**Rattus norvegicus Ppp1r9b, Neurabin-2 [O35274]**

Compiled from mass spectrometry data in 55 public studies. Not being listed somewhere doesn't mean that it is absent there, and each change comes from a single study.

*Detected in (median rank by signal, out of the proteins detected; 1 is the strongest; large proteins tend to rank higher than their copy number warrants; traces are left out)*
- visual cortex; rank 180 of 1900 (1 study)
- lateral septum; rank 400 of 3800 (1 study)
- hippocampus; rank 620 of 4400 (9 studies, middle half 520 to 910)
- nucleus accumbens; rank 780 of 5900 (2 studies, 680 to 880)
- medial amygdala; rank 800 of 4500 (1 study)
- medial prefrontal cortex; rank 860 of 4500 (1 study)
- neurointermediate lobe of pituitary; rank 1300 of 7400 (2 studies, 1200 to 1400)
- neocortex; rank 880 of 3300 (1 study)
- spinal cord; rank 1200 of 6200 (3 studies, 1100 to 1900)
- cortical neurons; rank 1000 of 3300 (2 studies, 740 to 1400)
- bone marrow mesenchymal stromal cells; rank 1700 of 7300 (1 study)
- spleen; rank 1100 of 2600 (1 study)
- brain; rank 1300 of 3200 (7 studies, 640 to 1500)
- cerebellum molecular layer; rank 1600 of 5100 (1 study)
- NR8383 cells; rank 2000 of 6000 (1 study)
- glomerulus; rank 2100 of 6200 (1 study)
- cerebral cortex; rank 1700 of 3900 (1 study)
- INS-1E cells; rank 2800 of 10000 (1 study)
- INS-1 cells; rank 2100 of 5000 (1 study)
- cerebellar white matter; rank 2200 of 4900 (1 study)
- atrial cardiomyocytes; rank 2100 of 4400 (1 study)
- lung; rank 2300 of 5100 (3 studies, 1300 to 3400)
- frontal cortex; rank 2400 of 5800 (2 studies, 1500 to 3300)
- trigeminal ganglion; rank 2400 of 4800 (1 study)
- testis; rank 1900 of 2900 (3 studies, 1700 to 2800)
- skeletal muscle; rank 2100 of 3400 (1 study)
- cardiomyocytes; rank 2700 of 5500 (1 study)
- INS-1 832/13 cells; rank 2100 of 3200 (1 study)
- RCS cells; rank 2200 of 3400 (1 study)
- kidney; rank 3300 of 7300 (3 studies, 1900 to 4300)
- kidney tubules; rank 3000 of 5900 (1 study)
- PC12 cells; rank 2600 of 3900 (1 study)
- heart primordium; rank 3700 of 7200 (1 study)
- heart; rank 3600 of 6400 (3 studies, 3100 to 4100)
- primitive heart tube; rank 4000 of 7100 (1 study)

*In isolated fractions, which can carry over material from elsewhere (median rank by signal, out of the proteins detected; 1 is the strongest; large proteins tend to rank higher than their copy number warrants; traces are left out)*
- INS-1E cells, nucleus; rank 460 of 9300 (1 study)
- hippocampus, synaptoneurosomes; rank 430 of 3800 (1 study)
- hippocampus, synaptosomes; rank 510 of 2100 (1 study)
- cultured neurons, membranes; rank 570 of 2300 (1 study)
- frontal cortex, synaptosomes; rank 1300 of 6700 (1 study)

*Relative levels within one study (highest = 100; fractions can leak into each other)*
- brain 100, spleen 29, lung 21, heart 17, down to liver 8
- skeletal muscle 100, lung 85, testis 66, kidney 34
- fractions of INS-1E cells: nucleus 100, whole 6, membranes 2, cytoplasm 1

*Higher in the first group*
- 7-day myotubes vs undifferentiated myoblasts [membrane-enriched fraction of rat L6 myoblast cell line differentiated into myotubes]: 1.4× (n=3)
- Tbx18 transduction vs GFP transduction [neonatal rat ventricular myocytes in culture]: 1.3× (n=5)
- 3D spheroid culture vs 2D monolayer culture [primary cells from DMBA-induced mammary tumours of female Wistar rats, expanded in culture]: 1.8× (n=5)

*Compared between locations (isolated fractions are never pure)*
- brain vs liver [Rattus norvegicus]: quantified only in brain (n=3)
- cytoplasm vs total lysate [Rattus norvegicus INS-1E cells]: 6.5× lower (n=3)
- membrane fraction vs total lysate [Rattus norvegicus INS-1E cells]: 3.8× lower (n=3)
- nucleus vs total lysate [Rattus norvegicus INS-1E cells]: 15× higher (n=3)
- tubules vs glomeruli, after ex vivo perifusion [Rattus norvegicus]: 2.1× lower (n=3)
- liver vs brain [Rattus norvegicus]: 11× lower (n=8, technical repeats)
- lung vs kidney [Rattus norvegicus]: 2.3× higher (n=4)
- leg muscle vs kidney [Rattus norvegicus]: 3.2× higher (n=4)
- testis vs kidney [Rattus norvegicus]: 2× higher (n=4)

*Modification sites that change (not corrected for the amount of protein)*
- S100 phosphorylation (O35274): DNP vs untreated [differentiated rat L6 myotubes]: 2× lower (n=4)
- S100 phosphorylation (O35274): aripiprazole vs untreated [differentiated rat L6 myotubes]: 1.7× lower (n=4)
- S100 phosphorylation (O35274): hyperosmotic stress vs untreated [differentiated rat L6 myotubes]: 2.9× higher (n=3)